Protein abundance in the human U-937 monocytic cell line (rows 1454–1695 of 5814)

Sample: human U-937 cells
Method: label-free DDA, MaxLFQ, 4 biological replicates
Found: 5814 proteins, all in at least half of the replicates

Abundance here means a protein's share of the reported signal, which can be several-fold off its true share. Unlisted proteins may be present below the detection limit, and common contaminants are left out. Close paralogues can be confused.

1454. Copine-3 (CPNE3) [O75131]: 110 ppm
1455. m7GpppX diphosphatase (DCPS) [Q96C86]: 110 ppm
1456. Synaptosomal-associated protein 23 (SNAP23) [O00161]: 110 ppm
1457. 2',5'-phosphodiesterase 12 (PDE12) [Q6L8Q7]: 110 ppm
1458. Monocarboxylate transporter 1 (SLC16A1) [P53985]: 110 ppm
1459. Serine--tRNA ligase, mitochondrial (SARS2) [Q9NP81]: 110 ppm
1460. RNA helicase aquarius (AQR) [O60306]: 110 ppm
1461. U1 small nuclear ribonucleoprotein C (SNRPC) [P09234]: 110 ppm
1462. Oxysterol-binding protein 1 (OSBP) [P22059]: 110 ppm
1463. Translocon-associated protein subunit alpha (SSR1) [P43307]: 110 ppm
1464. G-rich sequence factor 1 (GRSF1) [Q12849]: 110 ppm
1465. Nuclear pore glycoprotein p62 (NUP62) [P37198]: 110 ppm
1466. Mitochondrial-processing peptidase subunit beta (PMPCB) [O75439]: 110 ppm
1467. Thymidylate kinase (DTYMK) [P23919]: 110 ppm
1468. E3 ubiquitin-protein ligase TRIM4 (TRIM4) [Q9C037]: 110 ppm
1469. Mitochondrial dicarboxylate carrier (B4DLN1): 110 ppm
1470. NADPH--cytochrome P450 reductase (POR) [P16435]: 110 ppm
1471. Transmembrane protein 214 (TMEM214) [Q6NUQ4]: 110 ppm
1472. Serine/threonine-protein kinase 26 (STK26) [Q9P289]: 110 ppm
1473. Mannosyl-oligosaccharide glucosidase (MOGS) [Q13724]: 110 ppm
1474. Aspartate--tRNA ligase, mitochondrial (DARS2) [Q6PI48]: 110 ppm
1475. SH3 domain-binding protein 1 (SH3BP1) [Q9Y3L3]: 110 ppm
1476. Transport and Golgi organization protein 1 homolog (MIA3) [Q5JRA6]: 110 ppm
1477. WW domain-binding protein 11 (WBP11) [Q9Y2W2]: 110 ppm
1478. Elongin-A (ELOA) [Q14241]: 110 ppm
1479. Probable ATP-dependent RNA helicase DDX56 (DDX56) [Q9NY93]: 110 ppm
1480. Septin-6 (SEPTIN6) [Q14141]: 110 ppm
1481. Glutathione synthetase (GSS) [P48637]: 110 ppm
1482. Ribosomal protein uL30-like (RPL7L1) [Q6DKI1]: 110 ppm
1483. Tubulin alpha-1C chain (TUBA1C) [Q9BQE3]: 110 ppm
1484. YTH domain-containing family protein 3 (YTHDF3) [Q7Z739]: 110 ppm
1485. Cytochrome c oxidase subunit 2 (MT-CO2) [P00403]: 110 ppm
1486. Talin-2 (TLN2) [Q9Y4G6]: 110 ppm
1487. UDP-glucose 4-epimerase (GALE) [Q14376]: 110 ppm
1488. Succinate--CoA ligase [GDP-forming] subunit beta, mitochondrial (SUCLG2) [Q96I99]: 110 ppm
1489. Protein kinase C and casein kinase substrate in neurons protein 2 (PACSIN2) [Q9UNF0]: 110 ppm
1490. NADH-ubiquinone oxidoreductase 75 kDa subunit, mitochondrial (NDUFS1) [P28331]: 110 ppm
1491. Guanine nucleotide-binding protein subunit beta-4 (GNB4) [Q9HAV0]: 110 ppm
1492. L-aminoadipate-semialdehyde dehydrogenase-phosphopantetheinyl transferase (AASDHPPT) [Q9NRN7]: 110 ppm
1493. Endophilin-B1 (SH3GLB1) [Q9Y371]: 110 ppm
1494. Nuclear inhibitor of protein phosphatase 1 (PPP1R8) [Q12972]: 110 ppm
1495. Phosphomevalonate kinase (PMVK) [Q15126]: 110 ppm
1496. Cartilage-associated protein (CRTAP) [O75718]: 110 ppm
1497. Polymerase delta-interacting protein 3 (POLDIP3) [Q9BY77]: 110 ppm
1498. Cullin-2 (CUL2) [Q13617]: 110 ppm
1499. Proline-, glutamic acid- and leucine-rich protein 1 (PELP1) [Q8IZL8]: 110 ppm
1500. Histone deacetylase 2 (HDAC2) [Q92769]: 110 ppm
1501. Metallothionein-2 (MT2A/MT1G) [P02795]: 110 ppm
1502. Elongator complex protein 1 (ELP1) [O95163]: 110 ppm
1503. U3 small nucleolar ribonucleoprotein protein MPP10 (MPHOSPH10) [O00566]: 110 ppm
1504. YLP motif-containing protein 1 (YLPM1) [P49750]: 110 ppm
1505. Tripeptidyl-peptidase 1 (TPP1) [O14773]: 110 ppm
1506. AT-rich interactive domain-containing protein 1A (ARID1A) [O14497]: 110 ppm
1507. V-type proton ATPase subunit E 1 (ATP6V1E1) [P36543]: 110 ppm
1508. 3'(2'),5'-bisphosphate nucleotidase 1 (BPNT1) [O95861]: 110 ppm
1509. Cytochrome b5 type B (CYB5B) [O43169]: 110 ppm
1510. Double-strand-break repair protein rad21 homolog (RAD21) [O60216]: 110 ppm
1511. Nuclear protein localization protein 4 homolog (NPLOC4) [Q8TAT6]: 110 ppm
1512. Vacuolar protein sorting-associated protein 26A (VPS26A) [O75436]: 110 ppm
1513. Beta-centractin (ACTR1B) [P42025]: 100 ppm
1514. 1-phosphatidylinositol 4,5-bisphosphate phosphodiesterase gamma-2 (PLCG2) [P16885]: 100 ppm
1515. NEDD8-activating enzyme E1 catalytic subunit (UBA3) [Q8TBC4]: 100 ppm
1516. Replication factor C subunit 1 (RFC1) [P35251]: 100 ppm
1517. Ubiquitin-like protein 5 (UBL5) [Q9BZL1]: 100 ppm
1518. UBX domain-containing protein 7 (UBXN7) [O94888]: 100 ppm
1519. Paired amphipathic helix protein Sin3a (SIN3A) [Q96ST3]: 100 ppm
1520. AP-2 complex subunit alpha-2 (AP2A2) [O94973]: 100 ppm
1521. Ataxin-10 (ATXN10) [Q9UBB4]: 100 ppm
1522. Erlin-2 (ERLIN2) [O94905]: 100 ppm
1523. Splicing factor 45 (RBM17) [Q96I25]: 100 ppm
1524. DBIRD complex subunit ZNF326 (ZNF326) [Q5BKZ1]: 100 ppm
1525. Gem-associated protein 4 (GEMIN4) [P57678]: 100 ppm
1526. mRNA export factor RAE1 (RAE1) [P78406]: 100 ppm
1527. Activity-dependent neuroprotector homeobox protein (ADNP) [Q9H2P0]: 100 ppm
1528. Ubiquitin carboxyl-terminal hydrolase 24 (USP24) [Q9UPU5]: 100 ppm
1529. Mitochondrial import receptor subunit TOM20 homolog (TOMM20) [Q15388]: 100 ppm
1530. Glycogen [starch] synthase, muscle (GYS1) [P13807]: 100 ppm
1531. Probable ATP-dependent RNA helicase DDX27 (DDX27) [Q96GQ7]: 100 ppm
1532. Histone-arginine methyltransferase CARM1 (CARM1) [Q86X55]: 100 ppm
1533. 2',3'-cyclic-nucleotide 3'-phosphodiesterase (CNP) [P09543]: 100 ppm
1534. SAM and SH3 domain-containing protein 3 (SASH3) [O75995]: 100 ppm
1535. Protein dpy-30 homolog (DPY30) [Q9C005]: 100 ppm
1536. Cytoplasmic aconitate hydratase (ACO1) [P21399]: 100 ppm
1537. Rho-associated protein kinase 1 (ROCK1) [Q13464]: 100 ppm
1538. Rho GTPase-activating protein 17 (ARHGAP17) [Q68EM7]: 100 ppm
1539. Peptidyl-prolyl cis-trans isomerase G (PPIG) [Q13427]: 100 ppm
1540. DNA excision repair protein ERCC-6-like (ERCC6L) [Q2NKX8]: 100 ppm
1541. Cyclin-dependent kinase 11B (CDK11B/CDK11A) [P21127]: 100 ppm
1542. Exocyst complex component 4 (EXOC4) [Q96A65]: 100 ppm
1543. Sterol-4-alpha-carboxylate 3-dehydrogenase, decarboxylating (NSDHL) [Q15738]: 100 ppm
1544. Formin-binding protein 1 (FNBP1) [Q96RU3]: 100 ppm
1545. CAP-Gly domain-containing linker protein 1 (CLIP1) [P30622]: 100 ppm
1546. Protein MEMO1 (MEMO1) [Q9Y316]: 100 ppm
1547. MAP kinase-activated protein kinase 2 (MAPKAPK2) [P49137]: 100 ppm
1548. Replication factor C subunit 3 (RFC3) [P40938]: 100 ppm
1549. Eosinophil cationic protein (RNASE3) [P12724]: 100 ppm
1550. Small ubiquitin-related modifier 1 (SUMO1) [P63165]: 100 ppm
1551. Flotillin-1 (FLOT1) [O75955]: 100 ppm
1552. Splicing factor 3B subunit 4 (SF3B4) [Q15427]: 100 ppm
1553. Nuclear pore complex protein Nup160 (NUP160) [Q12769]: 100 ppm
1554. Protein disulfide-isomerase TMX3 (TMX3) [Q96JJ7]: 100 ppm
1555. Brefeldin A-inhibited guanine nucleotide-exchange protein 1 (ARFGEF1) [Q9Y6D6]: 100 ppm
1556. Gamma-parvin (PARVG) [Q9HBI0]: 100 ppm
1557. Inverted formin-2 (INF2) [Q27J81]: 100 ppm
1558. Dynein axonemal assembly factor 5 (DNAAF5) [Q86Y56]: 100 ppm
1559. RNA polymerase-associated protein CTR9 homolog (CTR9) [Q6PD62]: 100 ppm
1560. Hepatoma-derived growth factor-related protein 2 (HDGFL2) [Q7Z4V5]: 100 ppm
1561. Translocation protein SEC63 homolog (SEC63) [Q9UGP8]: 100 ppm
1562. High mobility group protein B3 (HMGB3) [O15347]: 100 ppm
1563. RNA polymerase-associated protein RTF1 homolog (RTF1) [Q92541]: 100 ppm
1564. Myeloblastin (PRTN3) [P24158]: 100 ppm
1565. Protein transport protein Sec24C (SEC24C) [P53992]: 100 ppm
1566. Tubulin alpha-1A chain (TUBA1A) [Q71U36]: 99 ppm
1567. Ubiquilin-4 (UBQLN4) [Q9NRR5]: 99 ppm
1568. Calcium load-activated calcium channel (TMCO1) [Q9UM00]: 99 ppm
1569. COP9 signalosome complex subunit 3 (COPS3) [Q9UNS2]: 99 ppm
1570. Nitric oxide synthase-interacting protein (NOSIP) [Q9Y314]: 99 ppm
1571. Epidermal growth factor receptor substrate 15-like 1 (EPS15L1) [Q9UBC2]: 99 ppm
1572. Ethylmalonyl-CoA decarboxylase (ECHDC1) [Q9NTX5]: 99 ppm
1573. Integrator complex assembly factor BRAT1 (BRAT1) [Q6PJG6]: 99 ppm
1574. Replication factor C subunit 4 (RFC4) [P35249]: 99 ppm
1575. AP-2 complex subunit mu (AP2M1) [Q96CW1]: 99 ppm
1576. Ribosomal protein S6 kinase alpha-3 (RPS6KA3) [P51812]: 99 ppm
1577. Interferon-inducible double-stranded RNA-dependent protein kinase activator A (PRKRA) [O75569]: 99 ppm
1578. DNA replication complex GINS protein PSF3 (GINS3) [Q9BRX5]: 99 ppm
1579. Serine/threonine-protein kinase N1 (PKN1) [Q16512]: 99 ppm
1580. Docking protein 3 (DOK3) [Q7L591]: 99 ppm
1581. THO complex subunit 1 (THOC1) [Q96FV9]: 98 ppm
1582. DNA-directed RNA polymerase I subunit RPA1 (POLR1A) [O95602]: 98 ppm
1583. Kinesin-like protein KIF15 (KIF15) [Q9NS87]: 98 ppm
1584. Zinc finger RNA-binding protein (ZFR) [Q96KR1]: 98 ppm
1585. Protein phosphatase 3 catalytic subunit alpha (PPP3CA) [Q08209]: 98 ppm
1586. Serine/arginine-rich splicing factor 5 (SRSF5) [Q13243]: 98 ppm
1587. E3 ubiquitin-protein ligase BRE1B (RNF40) [O75150]: 98 ppm
1588. Protein transport protein Sec24D (SEC24D) [O94855]: 98 ppm
1589. Programmed cell death protein 4 (PDCD4) [Q53EL6]: 98 ppm
1590. DnaJ homolog subfamily C member 9 (DNAJC9) [Q8WXX5]: 98 ppm
1591. GTPase-activating protein and VPS9 domain-containing protein 1 (GAPVD1) [Q14C86]: 98 ppm
1592. Protein ELYS (AHCTF1) [Q8WYP5]: 97 ppm
1593. Golgin subfamily B member 1 (GOLGB1) [Q14789]: 97 ppm
1594. Proteasome assembly chaperone 1 (PSMG1) [O95456]: 97 ppm
1595. SUN domain-containing protein 2 (SUN2) [Q9UH99]: 97 ppm
1596. Hippocalcin-like protein 1 (HPCAL1) [P37235]: 97 ppm
1597. Cathepsin B (CTSB) [P07858]: 97 ppm
1598. Ubiquitin-like modifier-activating enzyme ATG7 (ATG7) [O95352]: 97 ppm
1599. Vacuolar protein sorting-associated protein 52 homolog (VPS52) [Q8N1B4]: 97 ppm
1600. 26S proteasome non-ATPase regulatory subunit 9 (PSMD9) [O00233]: 97 ppm
1601. Lymphocyte cytosolic protein 2 (LCP2) [Q13094]: 97 ppm
1602. Transmembrane 9 superfamily member 3 (TM9SF3) [Q9HD45]: 96 ppm
1603. Bifunctional 3'-phosphoadenosine 5'-phosphosulfate synthase 1 (PAPSS1) [O43252]: 96 ppm
1604. CapZ-interacting protein (RCSD1) [Q6JBY9]: 96 ppm
1605. DnaJ homolog subfamily C member 2 (DNAJC2) [Q99543]: 96 ppm
1606. Protein HGH1 homolog (HGH1) [Q9BTY7]: 96 ppm
1607. Platelet-activating factor acetylhydrolase IB subunit beta (PAFAH1B1) [P43034]: 95 ppm
1608. Replication factor C subunit 2 (RFC2) [P35250]: 95 ppm
1609. Serine/threonine-protein phosphatase 2A 56 kDa regulatory subunit delta isoform (PPP2R5D) [Q14738]: 95 ppm
1610. Urokinase plasminogen activator surface receptor (PLAUR) [Q03405]: 95 ppm
1611. DNA-directed RNA polymerases I and III subunit RPAC1 (POLR1C) [O15160]: 95 ppm
1612. Complex I assembly factor ACAD9, mitochondrial (ACAD9) [Q9H845]: 95 ppm
1613. Jupiter microtubule associated homolog 2 (JPT2) [Q9H910]: 95 ppm
1614. Protein CREG1 (CREG1) [O75629]: 95 ppm
1615. Telomerase RNA component interacting RNase (TRIR) [Q9BQ61]: 95 ppm
1616. Tubulin gamma-1 chain (TUBG1/TUBG2) [P23258]: 95 ppm
1617. Neurolysin, mitochondrial (NLN) [Q9BYT8]: 95 ppm
1618. Serine/threonine-protein phosphatase 6 regulatory subunit 3 (PPP6R3) [Q5H9R7]: 95 ppm
1619. Ribonuclease H2 subunit B (RNASEH2B) [Q5TBB1]: 94 ppm
1620. Pre-mRNA-splicing factor ATP-dependent RNA helicase DHX16 (DHX16) [O60231]: 94 ppm
1621. GDP-L-fucose synthase (GFUS) [Q13630]: 94 ppm
1622. DnaJ homolog subfamily B member 11 (DNAJB11) [Q9UBS4]: 94 ppm
1623. Protein-tyrosine kinase 2-beta (PTK2B) [Q14289]: 94 ppm
1624. WD repeat-containing protein 18 (WDR18) [Q9BV38]: 94 ppm
1625. DNA polymerase alpha catalytic subunit (POLA1) [P09884]: 94 ppm
1626. Helicase MOV-10 (MOV10) [Q9HCE1]: 94 ppm
1627. (E3-independent) E2 ubiquitin-conjugating enzyme (UBE2O) [Q9C0C9]: 94 ppm
1628. Calcineurin B homologous protein 3 (TESC) [Q96BS2]: 94 ppm
1629. Pre-mRNA-splicing factor SYF1 (XAB2) [Q9HCS7]: 94 ppm
1630. Osteoclast-stimulating factor 1 (OSTF1) [Q92882]: 94 ppm
1631. Platelet endothelial cell adhesion molecule (PECAM1) [P16284]: 93 ppm
1632. Nucleolar protein 11 (NOL11) [Q9H8H0]: 93 ppm
1633. Nucleolar GTP-binding protein 2 (GNL2) [Q13823]: 93 ppm
1634. Sorting nexin-5 (SNX5) [Q9Y5X3]: 93 ppm
1635. Heat shock 70 kDa protein 4L (HSPA4L) [O95757]: 93 ppm
1636. Hsp70-binding protein 1 (HSPBP1) [Q9NZL4]: 93 ppm
1637. Zinc finger MYM-type protein 3 (ZMYM3) [Q14202]: 93 ppm
1638. WD repeat-containing protein 3 (WDR3) [Q9UNX4]: 93 ppm
1639. MOB kinase activator 1A (MOB1A) [Q9H8S9]: 93 ppm
1640. Probable ATP-dependent RNA helicase DDX20 (DDX20) [Q9UHI6]: 93 ppm
1641. 55 kDa erythrocyte membrane protein (MPP1) [Q00013]: 93 ppm
1642. Plexin-A1 (PLXNA1) [Q9UIW2]: 93 ppm
1643. Epoxide hydrolase 1 (EPHX1) [P07099]: 93 ppm
1644. MAP kinase-activated protein kinase 3 (MAPKAPK3) [Q16644]: 92 ppm
1645. Translation initiation factor eIF2B subunit alpha (EIF2B1) [Q14232]: 92 ppm
1646. Flotillin-2 (FLOT2) [Q14254]: 92 ppm
1647. Gametocyte-specific factor 1 (GTSF1) [Q8WW33]: 92 ppm
1648. Proteasome activator complex subunit 4 (PSME4) [Q14997]: 92 ppm
1649. Succinate--CoA ligase [ADP-forming] subunit beta, mitochondrial (SUCLA2) [Q9P2R7]: 92 ppm
1650. Nuclear pore complex protein Nup50 (NUP50) [Q9UKX7]: 92 ppm
1651. CXXC motif containing zinc binding protein (CZIB) [Q9NWV4]: 92 ppm
1652. Core-binding factor subunit beta (CBFB) [Q13951]: 92 ppm
1653. Alpha-centractin (ACTR1A) [P61163]: 92 ppm
1654. Nucleolar protein 6 (NOL6) [Q9H6R4]: 91 ppm
1655. Double-strand break repair protein MRE11 (MRE11) [P49959]: 91 ppm
1656. Gamma-interferon-inducible lysosomal thiol reductase (IFI30) [P13284]: 91 ppm
1657. Peptidyl-prolyl cis-trans isomerase H (PPIH) [O43447]: 91 ppm
1658. Pumilio homolog 1 (PUM1) [Q14671]: 91 ppm
1659. Ubiquitin carboxyl-terminal hydrolase 8 (USP8) [P40818]: 91 ppm
1660. Dual specificity mitogen-activated protein kinase kinase 1 (MAP2K1) [Q02750]: 91 ppm
1661. Epidermal growth factor receptor substrate 15 (EPS15) [P42566]: 91 ppm
1662. Ethanolamine-phosphate cytidylyltransferase (PCYT2) [Q99447]: 91 ppm
1663. PAT complex subunit CCDC47 (CCDC47) [Q96A33]: 91 ppm
1664. Signal recognition particle receptor subunit alpha (SRPRA) [P08240]: 91 ppm
1665. NADH dehydrogenase [ubiquinone] 1 beta subcomplex subunit 10 (NDUFB10) [O96000]: 91 ppm
1666. Tyrosine-protein phosphatase non-receptor type 11 (PTPN11) [Q06124]: 91 ppm
1667. Interferon-induced, double-stranded RNA-activated protein kinase (EIF2AK2) [P19525]: 91 ppm
1668. Amidophosphoribosyltransferase (PPAT) [Q06203]: 91 ppm
1669. Metaxin-1 (MTX1) [Q13505]: 90 ppm
1670. Small ribosomal subunit protein mS39 (PTCD3) [Q96EY7]: 90 ppm
1671. Mitotic spindle assembly checkpoint protein MAD2A (MAD2L1) [Q13257]: 90 ppm
1672. Dedicator of cytokinesis protein 11 (DOCK11) [Q5JSL3]: 90 ppm
1673. WD repeat-containing protein 75 (WDR75) [Q8IWA0]: 90 ppm
1674. E3 UFM1-protein ligase 1 (UFL1) [O94874]: 90 ppm
1675. Carboxypeptidase D (CPD) [O75976]: 90 ppm
1676. Protein LTV1 homolog (LTV1) [Q96GA3]: 90 ppm
1677. Protein Red (IK) [Q13123]: 90 ppm
1678. 5-hydroxymethyl-dUMP N-hydrolase (DNPH1) [O43598]: 90 ppm
1679. Ribonuclease T2 (RNASET2) [O00584]: 90 ppm
1680. Tetratricopeptide repeat protein 4 (TTC4) [O95801]: 90 ppm
1681. Nuclear factor NF-kappa-B p105 subunit (NFKB1) [P19838]: 90 ppm
1682. E3 ubiquitin-protein ligase listerin (LTN1) [O94822]: 89 ppm
1683. Deoxynucleotidyltransferase terminal-interacting protein 2 (DNTTIP2) [Q5QJE6]: 89 ppm
1684. Protein TFG (TFG) [Q92734]: 89 ppm
1685. Translation initiation factor eIF2B subunit gamma (EIF2B3) [Q9NR50]: 89 ppm
1686. Cold-inducible RNA-binding protein (CIRBP) [Q14011]: 88 ppm
1687. Coiled-coil domain-containing protein 6 (CCDC6) [Q16204]: 88 ppm
1688. Protein PBDC1 (PBDC1) [Q9BVG4]: 88 ppm
1689. Sortilin-related receptor (SORL1) [Q92673]: 88 ppm
1690. Branched-chain-amino-acid aminotransferase, mitochondrial (BCAT2) [O15382]: 88 ppm
1691. NAD(P)H dehydrogenase [quinone] 1 (NQO1) [P15559]: 88 ppm
1692. DnaJ homolog subfamily C member 10 (DNAJC10) [Q8IXB1]: 88 ppm
1693. Gelsolin (GSN) [P06396]: 88 ppm
1694. Sorting and assembly machinery component 50 homolog (SAMM50) [Q9Y512]: 88 ppm
1695. Gamma-taxilin (TXLNG) [Q9NUQ3]: 87 ppm